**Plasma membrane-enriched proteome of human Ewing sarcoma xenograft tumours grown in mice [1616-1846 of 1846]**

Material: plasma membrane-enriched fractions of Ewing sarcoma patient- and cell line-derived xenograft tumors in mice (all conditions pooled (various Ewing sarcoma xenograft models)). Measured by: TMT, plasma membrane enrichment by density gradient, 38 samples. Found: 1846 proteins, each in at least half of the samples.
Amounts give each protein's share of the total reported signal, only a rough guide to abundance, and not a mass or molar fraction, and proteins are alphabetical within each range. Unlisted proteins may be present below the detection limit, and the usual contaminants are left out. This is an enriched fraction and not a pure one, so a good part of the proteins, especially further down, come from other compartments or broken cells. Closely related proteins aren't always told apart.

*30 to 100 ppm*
- ABCA1 [O95477] — known location: cell membrane and endosome
- ABCF1 [Q8NE71] — known location: cytoplasm and nucleus
- ADAM10 [O14672] — known location: cell membrane and Golgi
- ADAM15 [Q13444] — known location: endomembrane system and cell junction
- ADCY6 [O43306] — known location: cell membrane and cell projection
- ADGRA3 [Q8IWK6] — known location: membrane
- ADPRS [Q9NX46] — known location: nucleus and cytoplasm
- ADRM1 [Q16186] — known location: cytoplasm and nucleus
- AFDN [P55196] — known location: cell junction and adherens junction
- AGR2 [O95994] — known location: secreted and endoplasmic reticulum
- AHCYL2 [Q96HN2] — known location: cytoplasm and microsome
- AIFM1 [O95831] — known location: mitochondrion and cytoplasm
- ALG11 [Q2TAA5] — known location: endoplasmic reticulum
- ALG6 [Q9Y672] — known location: endoplasmic reticulum
- ANKLE2 [Q86XL3] — known location: endoplasmic reticulum
- APLP2 [Q06481] — known location: cell membrane and nucleus
- ARFGEF1 [Q9Y6D6] — known location: cytoplasm and perinuclear region
- ARL6IP1 [Q15041] — known location: endomembrane system and endoplasmic reticulum
- ARPC4 [P59998] — known location: cytoplasm and cytoskeleton
- ATG9A [Q7Z3C6] — known location: preautophagosomal structure membrane and cytoplasmic vesicle
- ATP11B [Q9Y2G3] — known location: recycling endosome membrane and early endosome
- ATP6AP2 [O75787] — known location: endoplasmic reticulum and lysosome
- AUP1 [Q9Y679] — known location: endoplasmic reticulum and lipid droplet
- BGN [P21810] — known location: secreted and extracellular space
- BRAT1 [Q6PJG6] — known location: nucleus and cytoplasm
- BRI3BP [Q8WY22] — known location: mitochondrion
- CALHM2 [Q9HA72] — known location: cell membrane
- CAST [P20810]
- CDCP1 [Q9H5V8] — known location: cell membrane and secreted
- CELSR2 [Q9HCU4] — known location: cell membrane
- CHD4 [Q14839] — known location: nucleus and cytoplasm
- CLASP2 [O75122] — known location: cytoplasm and cytoskeleton
- CLCN5 [P51795] — known location: Golgi and endosome membrane
- COMMD1 [Q8N668] — known location: nucleus and cytoplasm
- CPNE1 [Q99829] — known location: nucleus and cytoplasm
- CTSC [P53634] — known location: lysosome
- CYCS [P99999] — known location: mitochondrion
- DDX20 [Q9UHI6] — known location: cytoplasm and nucleus
- DHRS1 [Q96LJ7] — known location: endoplasmic reticulum
- DIABLO [Q9NR28] — known location: mitochondrion and cytoplasm
- DNAAF5 [Q86Y56] — known location: cytoplasm and dynein axonemal particle
- DNAJC16 [Q9Y2G8] — known location: endoplasmic reticulum
- DRG1 [Q9Y295] — known location: nucleus and cytoplasm
- DRG2 [P55039] — known location: nucleus and cytoplasm
- EIF4G3 [O43432]
- EIF4H [Q15056] — known location: cytoplasm and perinuclear region
- EMP3 [P54852] — known location: membrane
- ENO2 [P09104] — known location: cytoplasm and cell membrane
- ENPP3 [O14638] — known location: cell membrane and apical cell membrane
- EXOSC7 [Q15024] — known location: nucleus and nucleolus
- FAAH [O00519] — known location: endomembrane system and cytoplasm
- FAM98B [Q52LJ0] — known location: nucleus and cytoplasm
- FERMT2 [Q96AC1] — known location: cytoplasm and cell cortex
- FLT4 [P35916] — known location: cell membrane and cytoplasm
- FLVCR1 [Q9Y5Y0] — known location: cell membrane and mitochondrion
- FTO [Q9C0B1] — known location: nucleus and cytoplasm
- FZD2 [Q14332] — known location: membrane and cell membrane
- G3BP1 [Q13283] — known location: cytoplasm and cytosol
- GAA [P10253] — known location: lysosome
- GEMIN4 [P57678] — known location: cytoplasm and nucleus
- GNA14 [O95837]
- GNL1 [P36915]
- GOLIM4 [O00461] — known location: Golgi and endosome membrane
- GOSR2 [O14653] — known location: Golgi and endoplasmic reticulum
- GRHPR [Q9UBQ7]
- GRIK3 [Q13003] — known location: cell membrane and postsynaptic cell membrane
- GSTO1 [P78417] — known location: cytoplasm and cytosol
- H3-3A [P84243] — known location: nucleus and chromosome
- H3C15 [Q71DI3] — known location: nucleus and chromosome
- HERC4 [Q5GLZ8] — known location: cytoplasm and cytosol
- HGSNAT [Q68CP4] — known location: lysosome
- HNRNPL [P14866] — known location: nucleus and nucleoplasm
- HYAL2 [Q12891] — known location: cell membrane
- IGF2BP1 [Q9NZI8] — known location: nucleus and cytoplasm
- IKBIP [Q70UQ0] — known location: endoplasmic reticulum
- INF2 [Q27J81] — known location: cytoplasm and perinuclear region
- ISOC1 [Q96CN7]
- ITFG1 [Q8TB96] — known location: secreted and membrane
- ITGA11 [Q9UKX5] — known location: membrane
- KDELR2 [P33947] — known location: endoplasmic reticulum and Golgi
- KPNA6 [O60684]
- KRT19 [P08727]
- LARP1 [Q6PKG0] — known location: cytoplasm and cytoplasmic granule
- LGALS3 [P17931] — known location: cytoplasm and nucleus
- LPCAT4 [Q643R3] — known location: endoplasmic reticulum
- LUC7L3 [O95232] — known location: nucleus
- MAN1A2 [O60476] — known location: Golgi
- MAN1B1 [Q9UKM7] — known location: endoplasmic reticulum
- MAP2K3 [P46734]
- MAPT [P10636] — known location: cytoplasm and cytosol
- MDN1 [Q9NU22] — known location: nucleus and nucleolus
- METAP2 [P50579] — known location: cytoplasm
- MFGE8 [Q08431] — known location: membrane and secreted
- MPP7 [Q5T2T1] — known location: membrane and lateral cell membrane
- MSH2 [P43246] — known location: nucleus and chromosome
- MVP [Q14764] — known location: cytoplasm and nucleus
- MYOM2 [P54296] — known location: cytoplasm and myofibril
- NCEH1 [Q6PIU2] — known location: cell membrane and microsome
- NCKAP1 [Q9Y2A7] — known location: cell membrane and cell projection
- NDUFA6 [P56556] — known location: mitochondrion
- NIPSNAP1 [Q9BPW8] — known location: mitochondrion
- NRP1 [O14786] — known location: secreted and mitochondrion
- NUP214 [P35658] — known location: nucleus and nuclear pore complex
- OLFML3 [Q9NRN5] — known location: secreted
- OPLAH [O14841] — known location: cytoplasm and cytosol
- PAFAH1B3 [Q15102] — known location: cytoplasm
- PBDC1 [Q9BVG4]
- PCDHGC3 [Q9UN70] — known location: cell membrane
- PEX3 [P56589] — known location: peroxisome
- PGM1 [P36871] — known location: cytoplasm
- PICALM [Q13492] — known location: cell membrane and membrane
- PLAA [Q9Y263] — known location: nucleus and cytoplasm
- PLAUR [Q03405] — known location: cell membrane and cell projection
- PLD1 [Q13393] — known location: cytoplasm and perinuclear region
- PNPLA6 [Q8IY17] — known location: endoplasmic reticulum
- POLR1C [O15160] — known location: nucleus and nucleolus
- POLR2E [P19388] — known location: nucleus and nucleolus
- POLR3C [Q9BUI4] — known location: nucleus
- PPP1CB [P62140] — known location: cytoplasm and nucleus
- PPP1R12A [O14974] — known location: cytoplasm and cytoskeleton
- PPP1R7 [Q15435] — known location: nucleus
- PPP4R3A [Q6IN85] — known location: cytoplasm and cytoskeleton
- PPT1 [P50897] — known location: lysosome and secreted
- PRPS1 [P60891]
- PSENEN [Q9NZ42] — known location: endoplasmic reticulum and Golgi
- PSIP1 [O75475] — known location: nucleus
- PSMB7 [Q99436] — known location: cytoplasm and nucleus
- PSMD4 [P55036]
- PYM1 [Q9BRP8] — known location: cytoplasm and nucleus
- RAB3GAP2 [Q9H2M9] — known location: cytoplasm and endoplasmic reticulum
- RANBP6 [O60518] — known location: cytoplasm and nucleus
- RAP2A [P10114] — known location: midbody and cell projection
- RECK [O95980] — known location: cell membrane
- RETREG2 [Q8NC44] — known location: endoplasmic reticulum
- RFC4 [P35249] — known location: nucleus
- RFTN1 [Q14699] — known location: cell membrane and cytoplasm
- RIF1 [Q5UIP0] — known location: nucleus and chromosome
- RMDN3 [Q96TC7] — known location: mitochondrion and cytoplasm
- RO60 [P10155] — known location: cytoplasm
- RPRD1B [Q9NQG5] — known location: nucleus
- RPS24 [P62847] — known location: cytoplasm and nucleus
- RSPRY1 [Q96DX4] — known location: secreted
- RTN4R [Q9BZR6] — known location: cell membrane and membrane raft
- SDC4 [P31431] — known location: membrane and secreted
- SEPTIN5 [Q99719] — known location: cytoplasm and cytoskeleton
- SF3A3 [Q12874] — known location: nucleus
- SHMT2 [P34897] — known location: mitochondrion and cytoplasm
- SHOC2 [Q9UQ13] — known location: cytoplasm and nucleus
- SKIC8 [Q9GZS3] — known location: nucleus and cytoplasm
- SLC25A11 [Q02978] — known location: mitochondrion
- SLC25A13 [Q9UJS0] — known location: mitochondrion
- SLC27A2 [O14975] — known location: endoplasmic reticulum and peroxisome
- SLC27A3 [Q5K4L6] — known location: mitochondrion
- SMARCA4 [P51532] — known location: nucleus
- SRGAP2 [O75044] — known location: cell membrane and cell projection
- SRRT [Q9BXP5] — known location: nucleus and nucleoplasm
- SSRP1 [Q08945] — known location: nucleus and nucleolus
- STX18 [Q9P2W9] — known location: endoplasmic reticulum and Golgi
- STX3 [Q13277] — known location: apical cell membrane and nucleus
- SYS1 [Q8N2H4] — known location: Golgi
- SYVN1 [Q86TM6] — known location: endoplasmic reticulum
- TAP1 [Q03518] — known location: endoplasmic reticulum
- TENM1 [Q9UKZ4] — known location: cell membrane and nucleus
- TJP1 [Q07157] — known location: cell membrane and cell junction
- TKFC [Q3LXA3]
- TMEM106B [Q9NUM4] — known location: late endosome membrane and lysosome
- TMEM168 [Q9H0V1] — known location: nucleus
- TMT1B [Q6UX53] — known location: endoplasmic reticulum and lipid droplet
- TMTC3 [Q6ZXV5] — known location: membrane and endoplasmic reticulum
- TOR1AIP2 [Q8NFQ8] — known location: endoplasmic reticulum and nucleus
- TPR [P12270] — known location: nucleus and nuclear pore complex
- TTLL12 [Q14166] — known location: cytoplasm and midbody
- TUBGCP3 [Q96CW5] — known location: cytoplasm and cytoskeleton
- TXNDC15 [Q96J42] — known location: cell projection and cilium membrane
- U2SURP [O15042] — known location: nucleus
- UBXN6 [Q9BZV1] — known location: cytoplasm and cytosol
- UBXN7 [O94888] — known location: nucleus
- USE1 [Q9NZ43] — known location: endoplasmic reticulum
- VAC14 [Q08AM6] — known location: endosome membrane and microsome membrane
- VMA22 [Q96NT0] — known location: endosome and lysosome
- VPS45 [Q9NRW7] — known location: Golgi and endosome membrane
- VTI1B [Q9UEU0] — known location: early endosome membrane and late endosome membrane
- WFS1 [O76024] — known location: endoplasmic reticulum and cytoplasmic vesicle
- WNT5A [P41221] — known location: secreted and extracellular space
- XPNPEP2 [O43895] — known location: cell membrane
- XXYLT1 [Q8NBI6] — known location: endoplasmic reticulum
- ZWILCH [Q9H900] — known location: chromosome and centromere
- ZYX [Q15942] — known location: cytoplasm and cytoskeleton

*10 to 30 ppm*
- ACAA1 [P09110] — known location: peroxisome
- ACTL6A [O96019] — known location: nucleus
- AKR1B10 [O60218] — known location: lysosome and secreted
- BTN3A1 [O00481] — known location: cell membrane
- BTN3A2 [P78410] — known location: cell membrane
- CD248 [Q9HCU0] — known location: membrane
- CD7 [P09564] — known location: membrane
- CHERP [Q8IWX8] — known location: cytoplasm and perinuclear region
- COPS7B [Q9H9Q2] — known location: cytoplasm and nucleus
- DAGLA [Q9Y4D2] — known location: cell membrane and postsynaptic density membrane
- DHX30 [Q7L2E3] — known location: cytoplasm and mitochondrion
- EMILIN1 [Q9Y6C2] — known location: secreted and extracellular space
- EPS15L1 [Q9UBC2] — known location: cell membrane and nucleus
- ERG28 [Q9UKR5] — known location: endoplasmic reticulum
- ERLEC1 [Q96DZ1] — known location: endoplasmic reticulum
- F3 [P13726] — known location: membrane and secreted
- FRYL [O94915]
- GLB1 [P16278] — known location: lysosome and cytoplasm
- KNTC1 [P50748] — known location: cytoplasm and nucleus
- ME1 [P48163] — known location: cytoplasm
- MFSD12 [Q6NUT3] — known location: melanosome membrane and lysosome
- MX1 [P20591] — known location: cytoplasm and endoplasmic reticulum
- NACA4P [Q9BZK3]
- NR0B1 [P51843] — known location: nucleus and cytoplasm
- OAS2 [P29728] — known location: cytoplasm and perinuclear region
- PDCD10 [Q9BUL8] — known location: cytoplasm and Golgi
- PDCD6 [O75340] — known location: endoplasmic reticulum and cytoplasmic vesicle
- PDXK [O00764] — known location: cytoplasm and cytosol
- POGLUT3 [Q7Z4H8] — known location: endoplasmic reticulum
- PSMA6 [P60900] — known location: cytoplasm and nucleus
- PTP4A1 [Q93096] — known location: cell membrane and early endosome
- PUF60 [Q9UHX1] — known location: nucleus
- RAB4A [P20338] — known location: membrane and cytoplasm
- RBM25 [P49756] — known location: nucleus and cytoplasm
- SFN [P31947] — known location: cytoplasm and nucleus
- SLC12A4 [Q9UP95] — known location: cell membrane
- SLC4A4 [Q9Y6R1] — known location: basolateral cell membrane and cell membrane
- SLC5A3 [P53794] — known location: apical cell membrane and basolateral cell membrane
- SNTB1 [Q13884] — known location: cell membrane and sarcolemma
- TM9SF1 [O15321] — known location: lysosome and cytoplasmic vesicle
- TUBB3 [Q13509] — known location: cytoplasm and cytoskeleton
- UROD [P06132] — known location: cytoplasm and cytosol

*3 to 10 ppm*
- LSG1 [Q9H089] — known location: cytoplasm and endoplasmic reticulum